PP_0864 – Ornithine decarboxylase, putative in Pseudomonas putida

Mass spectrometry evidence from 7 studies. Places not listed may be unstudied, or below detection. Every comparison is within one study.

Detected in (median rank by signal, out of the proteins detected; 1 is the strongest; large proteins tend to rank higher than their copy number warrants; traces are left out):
- cultured cells	no. 400 of 1800 (7 studies, 310 to 940)

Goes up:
- genome-reduced Pseudomonas putida KT2440 SEM1.4 cells grown on acetate minimal medium | acetate-evolved clone vs parental strain, both grown in 100 mM acetate | 1.7× (n=4)

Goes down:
- engineered Pseudomonas putida KT2440 strain 2162 cells | fleQ deletion vs parent strain | 1.9× (n=4)
- engineered Pseudomonas putida KT2440 strain 2162 cells | gacA deletion vs parent strain | 1.9× (n=4)
- Pseudomonas putida KT2440 wild-type strain cultures | acetate vs glucose as carbon source | 1.5× (n=3)